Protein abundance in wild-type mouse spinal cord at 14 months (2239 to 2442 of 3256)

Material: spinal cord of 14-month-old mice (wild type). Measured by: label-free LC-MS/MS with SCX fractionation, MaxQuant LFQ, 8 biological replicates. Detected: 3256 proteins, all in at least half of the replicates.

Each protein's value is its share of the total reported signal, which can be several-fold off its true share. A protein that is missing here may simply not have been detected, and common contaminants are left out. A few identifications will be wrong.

2239. Naa10, N-alpha-acetyltransferase 10 [Q9QY36]	34 ppm, seen in 7 of 8
2240. Pakap, PALM2-AKAP2 fusion protein [O54931]	34 ppm
2241. Rheb, GTP-binding protein Rheb [Q921J2]	34 ppm, seen in 5 of 8
2242. Ephx2, Bifunctional epoxide hydrolase 2 [P34914]	34 ppm
2243. Snap29, Synaptosomal-associated protein 29 [Q9ERB0]	34 ppm
2244. Snrpd3, Small nuclear ribonucleoprotein Sm D3 [P62320]	34 ppm
2245. Gbe1, 1,4-alpha-glucan-branching enzyme [Q9D6Y9]	34 ppm
2246. Cpne1, Copine-1 [Q8C166]	34 ppm
2247. Strn, Striatin [O55106]	34 ppm
2248. Vwa1, von Willebrand factor A domain-containing protein 1 [Q8R2Z5]	34 ppm, seen in 6 of 8
2249. Pex14, Peroxisomal membrane protein PEX14 [Q9R0A0]	34 ppm
2250. Pitpnc1, Cytoplasmic phosphatidylinositol transfer protein 1 [Q8K4R4]	34 ppm, seen in 7 of 8
2251. Mcam, Cell surface glycoprotein MUC18 [Q8R2Y2]	34 ppm
2252. Copg1, Coatomer subunit gamma-1 [Q9QZE5]	34 ppm
2253. Hip1, Huntingtin-interacting protein 1 [Q8VD75]	33 ppm
2254. Itm2b, Integral membrane protein 2B [O89051]	33 ppm, seen in 7 of 8
2255. Inpp5j, Phosphatidylinositol 4,5-bisphosphate 5-phosphatase A [P59644]	33 ppm, seen in 6 of 8
2256. Zmpste24, CAAX prenyl protease 1 homolog [Q80W54]	33 ppm
2257. Mcrip1, Mapk-regulated corepressor-interacting protein 1 [Q3UGS4]	33 ppm, seen in 7 of 8
2258. Hsdl1, Inactive hydroxysteroid dehydrogenase-like protein 1 [Q8BTX9]	33 ppm, seen in 5 of 8
2259. Gpsm1, G-protein-signaling modulator 1 [Q6IR34]	33 ppm
2260. Arhgap5, Rho GTPase-activating protein 5 [P97393]	33 ppm
2261. Tsc22d4, Tsc22 domain family, member 4 [D3YZZ4]	33 ppm, seen in 7 of 8
2262. Pcbp3, Poly(rC)-binding protein 3 [P57722]	33 ppm
2263. Efr3b, Protein EFR3 homolog B [Q6ZQ18]	33 ppm
2264. Gga3, ADP-ribosylation factor-binding protein GGA3 [Q8BMI3]	33 ppm
2265. Lactb2, Endoribonuclease LACTB2 [Q99KR3]	33 ppm
2266. Cacna2d3, Voltage-dependent calcium channel subunit alpha-2/delta-3 [Q9Z1L5]	33 ppm
2267. Chga, Chromogranin-A [P26339]	33 ppm
2268. Map7, Ensconsin [O88735]	33 ppm, seen in 5 of 8
2269. Rap1gap2, Rap1 GTPase-activating protein 2 [Q5SVL6]	33 ppm
2270. Pank4, 4'-phosphopantetheine phosphatase [Q80YV4]	33 ppm
2271. Sos1, Son of sevenless homolog 1 [Q62245]	33 ppm
2272. Cbr3, Carbonyl reductase [NADPH] 3 [Q8K354]	33 ppm, seen in 4 of 8
2273. Inpp5f, Phosphatidylinositide phosphatase SAC2 [Q8CDA1]	33 ppm
2274. Arhgef12, Rho guanine nucleotide exchange factor 12 [F8VQN6]	33 ppm
2275. Nln, Neurolysin, mitochondrial [Q91YP2]	33 ppm
2276. Abraxas2, BRISC complex subunit Abraxas 2 [Q3TCJ1]	33 ppm
2277. Armc1, Armadillo repeat-containing protein 1 [Q9D7A8]	32 ppm, seen in 5 of 8
2278. Jup, Junction plakoglobin [Q02257]	32 ppm
2279. Itih2, Inter-alpha-trypsin inhibitor heavy chain H2 [Q61703]	32 ppm
2280. Arl2, ADP-ribosylation factor-like protein 2 [Q9D0J4]	32 ppm
2281. Ampd3, AMP deaminase 3 [O08739]	32 ppm
2282. Gria3, Glutamate receptor 3 [Q9Z2W9]	32 ppm, seen in 5 of 8
2283. Rbp1, Retinol-binding protein 1 [Q00915]	32 ppm
2284. Skic8, Superkiller complex protein 8 [Q9ERF3]	32 ppm, seen in 7 of 8
2285. Aarsd1, Alanyl-tRNA editing protein Aarsd1 [Q3THG9]	32 ppm
2286. Dmd, Dystrophin [P11531]	32 ppm
2287. Aimp2, Aminoacyl tRNA synthase complex-interacting multifunctional protein 2 [Q8R010]	32 ppm, seen in 4 of 8
2288. Appl2, DCC-interacting protein 13-beta [Q8K3G9]	32 ppm
2289. Ap1g1, AP-1 complex subunit gamma-1 [P22892]	32 ppm
2290. Wdr13, WD repeat-containing protein 13 [Q91V09]	32 ppm
2291. Gcat, 2-amino-3-ketobutyrate coenzyme A ligase, mitochondrial [O88986]	32 ppm
2292. Rbm25, RNA-binding protein 25 [B2RY56]	32 ppm
2293. Clns1a, Methylosome subunit pICln [Q61189]	32 ppm, seen in 7 of 8
2294. Pdk1, [Pyruvate dehydrogenase (acetyl-transferring)] kinase isozyme 1, mitochondrial [Q8BFP9]	32 ppm, seen in 7 of 8
2295. Naa15, N-alpha-acetyltransferase 15, NatA auxiliary subunit [Q80UM3]	32 ppm
2296. Elmod1, ELMO domain-containing protein 1 [Q3V1U8]	32 ppm, seen in 7 of 8
2297. Rab27b, Ras-related protein Rab-27B [Q99P58]	32 ppm
2298. Cds2, Phosphatidate cytidylyltransferase 2 [Q99L43]	32 ppm
2299. Ssb, Lupus La protein homolog [P32067]	32 ppm
2300. Ipo7, Importin-7 [Q9EPL8]	32 ppm, seen in 5 of 8
2301. Gspt2, Eukaryotic peptide chain release factor GTP-binding subunit ERF3B [Q149F3]	32 ppm, seen in 4 of 8
2302. Daam2, Disheveled-associated activator of morphogenesis 2 [Q80U19]	32 ppm
2303. Afdn, Afadin [Q9QZQ1]	32 ppm
2304. Api5, Apoptosis inhibitor 5 [O35841]	32 ppm
2305. Znf512, Zinc finger protein 512 [Q69Z99]	32 ppm, seen in 7 of 8
2306. Rtn4ip1, NAD(P)H oxidoreductase RTN4IP1, mitochondrial [Q924D0]	32 ppm
2307. Mbnl2, Muscleblind-like protein 2 [Q8C181]	32 ppm, seen in 7 of 8
2308. Unc13a, Protein unc-13 homolog A [Q4KUS2]	32 ppm
2309. Dazap1, DAZ-associated protein 1 [Q9JII5]	32 ppm, seen in 5 of 8
2310. Serpinc1, Antithrombin-III [P32261]	32 ppm
2311. Fetub, Fetuin-B [Q9QXC1]	32 ppm, seen in 5 of 8
2312. Entpd3, Ectonucleoside triphosphate diphosphohydrolase 3 [Q8BFW6]	32 ppm, seen in 6 of 8
2313. Mcee, Methylmalonyl-CoA epimerase, mitochondrial [Q9D1I5]	32 ppm, seen in 6 of 8
2314. Tkfc, Triokinase/FMN cyclase [Q8VC30]	31 ppm, seen in 6 of 8
2315. Tdrkh, Tudor and KH domain-containing protein [Q80VL1]	31 ppm
2316. Ctnnd1, Catenin delta-1 [P30999]	31 ppm
2317. Cavin2, Caveolae-associated protein 2 [Q63918]	31 ppm, seen in 7 of 8
2318. Washc2, WASH complex subunit 2 [Q6PGL7]	31 ppm
2319. C2cd2l, Phospholipid transfer protein C2CD2L [Q80X80]	31 ppm
2320. Ptpra, Receptor-type tyrosine-protein phosphatase alpha [P18052]	31 ppm
2321. Zdhhc5, Palmitoyltransferase ZDHHC5 [Q8VDZ4]	31 ppm, seen in 7 of 8
2322. Ogn, Mimecan [Q62000]	31 ppm, seen in 4 of 8
2323. Kctd8, BTB/POZ domain-containing protein KCTD8 [Q50H33]	31 ppm, seen in 4 of 8
2324. Ppp2r5c, Protein phosphatase 2, regulatory subunit B', gamma [A0A1Y7VIR0]	31 ppm
2325. Ndufaf4, NADH dehydrogenase [ubiquinone] 1 alpha subcomplex assembly factor 4 [Q9D1H6]	31 ppm
2326. Tstd3, Thiosulfate sulfurtransferase/rhodanese-like domain-containing protein 3 [Q9D0B5]	31 ppm, seen in 4 of 8
2327. Trappc11, Trafficking protein particle complex subunit 11 [B2RXC1]	31 ppm, seen in 7 of 8
2328. Suox, Sulfite oxidase, mitochondrial [Q8R086]	31 ppm, seen in 7 of 8
2329. Ech1, Delta(3,5)-Delta(2,4)-dienoyl-CoA isomerase, mitochondrial [O35459]	31 ppm
2330. Stk38l, Serine/threonine-protein kinase 38-like [Q7TSE6]	31 ppm
2331. Sirt5, NAD-dependent protein deacylase sirtuin-5, mitochondrial [Q8K2C6]	31 ppm, seen in 7 of 8
2332. Exoc6b, Exocyst complex component 6B [A6H5Z3]	31 ppm
2333. C1qb, Complement C1q subcomponent subunit B [P14106]	31 ppm, seen in 5 of 8
2334. Maged1, Melanoma-associated antigen D1 [Q9QYH6]	31 ppm
2335. Apip, Methylthioribulose-1-phosphate dehydratase [Q9WVQ5]	31 ppm
2336. Exoc3, Exocyst complex component 3 [Q6KAR6]	31 ppm
2337. Pi4k2a, Phosphatidylinositol 4-kinase type 2-alpha [Q2TBE6]	31 ppm
2338. Plaat3, Phospholipase A and acyltransferase 3 [Q8R3U1]	31 ppm, seen in 7 of 8
2339. Acads, Short-chain specific acyl-CoA dehydrogenase, mitochondrial [Q07417]	31 ppm
2340. Ube2i, SUMO-conjugating enzyme UBC9 [P63280]	30 ppm, seen in 6 of 8
2341. Fkbp15, FK506-binding protein 15 [Q6P9Q6]	30 ppm
2342. Fubp3, Far upstream element (FUSE) binding protein 3 [A2AJ72]	30 ppm, seen in 7 of 8
2343. Itsn2, Intersectin-2 [Q9Z0R6]	30 ppm
2344. Scn4b, Sodium channel regulatory subunit beta-4 [Q7M729]	30 ppm
2345. Rab31, Ras-related protein Rab-31 [Q921E2]	30 ppm, seen in 5 of 8
2346. Acss1, Acetyl-coenzyme A synthetase 2-like, mitochondrial [Q99NB1]	30 ppm
2347. Ranbp3, Ran-binding protein 3 [Q9CT10]	30 ppm
2348. Grk2, Beta-adrenergic receptor kinase 1 [Q99MK8]	30 ppm
2349. Acbd6, Acyl-CoA-binding domain-containing protein 6 [Q9D061]	30 ppm
2350. Clpx, ATP-dependent clpX-like chaperone, mitochondrial [Q9JHS4]	30 ppm, seen in 7 of 8
2351. Hexa, Beta-hexosaminidase subunit alpha [P29416]	30 ppm
2352. Atp9a, Probable phospholipid-transporting ATPase IIA [O70228]	30 ppm
2353. Nek7, Serine/threonine-protein kinase Nek7 [Q9ES74]	30 ppm
2354. Syngap1, Ras/Rap GTPase-activating protein SynGAP [F6SEU4]	30 ppm
2355. Glyr1, Cytokine-like nuclear factor N-PAC [Q922P9]	30 ppm
2356. Hnrnpll, Heterogeneous nuclear ribonucleoprotein L-like [Q921F4]	30 ppm
2357. Chmp2a, Charged multivesicular body protein 2a [Q9DB34]	30 ppm, seen in 4 of 8
2358. Ilk, Scaffold protein ILK [O55222]	30 ppm
2359. Nop58, Nucleolar protein 58 [Q6DFW4]	30 ppm
2360. Scg3, Secretogranin-3 [P47867]	30 ppm
2361. Cntfr, Ciliary neurotrophic factor receptor subunit alpha [O88507]	30 ppm
2362. Cope, Coatomer subunit epsilon [O89079]	30 ppm
2363. Fxn, Frataxin, mitochondrial [O35943]	30 ppm, seen in 6 of 8
2364. Upf1, Regulator of nonsense transcripts 1 [Q9EPU0]	30 ppm
2365. Coro7, Coronin-7 [Q9D2V7]	30 ppm
2366. Adi1, Acireductone dioxygenase [Q99JT9]	30 ppm, seen in 7 of 8
2367. Ddhd1, Phospholipase DDHD1 [Q80YA3]	30 ppm
2368. Mtmr7, Phosphatidylinositol-3-phosphate phosphatase MTMR7 [Q9Z2C9]	30 ppm
2369. Anxa11, Annexin A11 [P97384]	30 ppm
2370. Prpf8, Pre-mRNA-processing-splicing factor 8 [Q99PV0]	30 ppm, seen in 7 of 8
2371. Tnks1bp1, 182 kDa tankyrase-1-binding protein [P58871]	30 ppm
2372. Rps25, Small ribosomal subunit protein eS25 [P62852]	30 ppm, seen in 5 of 8
2373. Mydgf, Myeloid-derived growth factor [Q9CPT4]	30 ppm, seen in 4 of 8
2374. Cracd, Capping protein-inhibiting regulator of actin dynamics [Q5PR69]	29 ppm
2375. Hdac11, Histone deacetylase 11 [Q91WA3]	29 ppm
2376. Rsu1, Ras suppressor protein 1 [Q01730]	29 ppm
2377. Ptbp1, Polypyrimidine tract-binding protein 1 [P17225]	29 ppm
2378. Abcf1, ATP-binding cassette sub-family F member 1 [Q6P542]	29 ppm, seen in 6 of 8
2379. Apba2, Amyloid-beta A4 precursor protein-binding family A member 2 [P98084]	29 ppm
2380. Plekha6, Pleckstrin homology domain-containing family A member 6 [Q7TQG1]	29 ppm
2381. Gjc3, Gap junction gamma-3 protein [Q921C1]	29 ppm, seen in 7 of 8
2382. Scn1a, Sodium channel protein type 1 subunit alpha [A2APX8]	29 ppm
2383. Ebp, 3-beta-hydroxysteroid-Delta(8),Delta(7)-isomerase [P70245]	29 ppm, seen in 5 of 8
2384. Gng13, Guanine nucleotide-binding protein G(I)/G(S)/G(O) subunit gamma-13 [Q9JMF3]	29 ppm, seen in 5 of 8
2385. Vps13a, Intermembrane lipid transfer protein VPS13A [Q5H8C4]	29 ppm
2386. Enpp1, Ectonucleotide pyrophosphatase/phosphodiesterase family member 1 [P06802]	29 ppm, seen in 6 of 8
2387. Ano8, Anoctamin-8 [Q6PB70]	29 ppm
2388. Tbc1d9b, TBC1 domain family member 9B [Q5SVR0]	29 ppm
2389. Ccz1, Vacuolar fusion protein CCZ1 homolog [Q8C1Y8]	29 ppm, seen in 7 of 8
2390. Madd, MAP kinase-activating death domain protein [Q80U28]	29 ppm
2391. Endog, Endonuclease G, mitochondrial [O08600]	29 ppm
2392. Emc1, ER membrane protein complex subunit 1 [Q8C7X2]	29 ppm
2393. B2m, Beta-2-microglobulin [P01887]	29 ppm, seen in 5 of 8
2394. Cfap418, Cilia- and flagella-associated protein 418 [Q3UJP5]	29 ppm, seen in 5 of 8
2395. Mlc1, Membrane protein MLC1 [Q8VHK5]	29 ppm, seen in 7 of 8
2396. Rnps1, RNA-binding protein with serine-rich domain 1 [Q99M28]	29 ppm, seen in 6 of 8
2397. Sgsm1, Small G protein signaling modulator 1 [Q8BPQ7]	29 ppm
2398. Ehd4, EH domain-containing protein 4 [Q9EQP2]	29 ppm
2399. Rab23, Ras-related protein Rab-23 [P35288]	29 ppm
2400. C1qc, Complement C1q subcomponent subunit C [Q02105]	29 ppm
2401. Sec23ip, SEC23-interacting protein [Q6NZC7]	29 ppm, seen in 7 of 8
2402. Aimp1, Aminoacyl tRNA synthase complex-interacting multifunctional protein 1 [P31230]	29 ppm
2403. Lars1, Leucine--tRNA ligase, cytoplasmic [Q8BMJ2]	29 ppm
2404. Rgs7, Regulator of G-protein signaling 7 [O54829]	29 ppm
2405. Stom, Stomatin [P54116]	29 ppm, seen in 5 of 8
2406. Mlec, Malectin [Q6ZQI3]	28 ppm
2407. Adpgk, ADP-dependent glucokinase [Q8VDL4]	28 ppm, seen in 5 of 8
2408. Them6, Protein THEM6 [Q80ZW2]	28 ppm, seen in 5 of 8
2409. Ptprn, Receptor-type tyrosine-protein phosphatase-like N [Q60673]	28 ppm, seen in 7 of 8
2410. Dnajb4, DnaJ homolog subfamily B member 4 [Q9D832]	28 ppm, seen in 7 of 8
2411. Myg1, MYG1 exonuclease [Q9JK81]	28 ppm
2412. Mlf2, Myeloid leukemia factor 2 [Q99KX1]	28 ppm, seen in 6 of 8
2413. Htra2, Serine protease HTRA2, mitochondrial [Q9JIY5]	28 ppm
2414. Aif1l, Allograft inflammatory factor 1-like [Q9EQX4]	28 ppm
2415. Lama1, Laminin subunit alpha-1 [P19137]	28 ppm, seen in 7 of 8
2416. Plxna4, Plexin-A4 [Q80UG2]	28 ppm
2417. Fam120c, Constitutive coactivator of PPAR-gamma-like protein 2 [Q8C3F2]	28 ppm
2418. Slc23a2, Solute carrier family 23 member 2 [Q9EPR4]	28 ppm, seen in 5 of 8
2419. Selenoo, Protein adenylyltransferase SelO, mitochondrial [Q9DBC0]	28 ppm
2420. Abhd6, Monoacylglycerol lipase ABHD6 [Q8R2Y0]	28 ppm
2421. Ube3a, Ubiquitin-protein ligase E3A [O08759]	28 ppm
2422. Dnajc11, DnaJ homolog subfamily C member 11 [Q5U458]	28 ppm, seen in 6 of 8
2423. Actc1, Actin, alpha cardiac muscle 1 [P68033]	28 ppm, seen in 7 of 8
2424. Shmt2, Serine hydroxymethyltransferase, mitochondrial [Q9CZN7]	28 ppm, seen in 7 of 8
2425. Isyna1, Inositol-3-phosphate synthase 1 [Q9JHU9]	28 ppm, seen in 6 of 8
2426. Cyp2d22, Cytochrome P450 [Q9JKY7]	28 ppm
2427. Fbxo7, F-box only protein 7 [Q3U7U3]	27 ppm, seen in 5 of 8
2428. Kank4, KN motif and ankyrin repeat domain-containing protein 4 [Q6P9J5]	27 ppm
2429. Ccdc25, Coiled-coil domain-containing protein 25 [Q78PG9]	27 ppm
2430. Chkb, Choline/ethanolamine kinase [O55229]	27 ppm, seen in 7 of 8
2431. Jpt1, Jupiter microtubule associated homolog 1 [P97825]	27 ppm, seen in 5 of 8
2432. Fam210a, Protein FAM210A [Q8BGY7]	27 ppm, seen in 7 of 8
2433. Cd2ap, CD2-associated protein [Q9JLQ0]	27 ppm
2434. Echdc3, Enoyl-CoA hydratase domain-containing protein 3, mitochondrial [Q9D7J9]	27 ppm, seen in 7 of 8
2435. Shank1, SH3 and multiple ankyrin repeat domains protein 1 [D3YZU1]	27 ppm
2436. Tmx4, Thioredoxin-related transmembrane protein 4 [Q8C0L0]	27 ppm, seen in 5 of 8
2437. Pnpt1, Polyribonucleotide nucleotidyltransferase 1, mitochondrial [Q8K1R3]	27 ppm
2438. Itga6, Integrin alpha-6 [Q61739]	27 ppm, seen in 7 of 8
2439. Copb1, Coatomer subunit beta [Q9JIF7]	27 ppm
2440. Ppp1r11, E3 ubiquitin-protein ligase PPP1R11 [A5A4Y9]	27 ppm, seen in 7 of 8
2441. Myh11, Myosin-11 [O08638]	27 ppm
2442. Kif3b, Kinesin-like protein KIF3B [Q61771]	27 ppm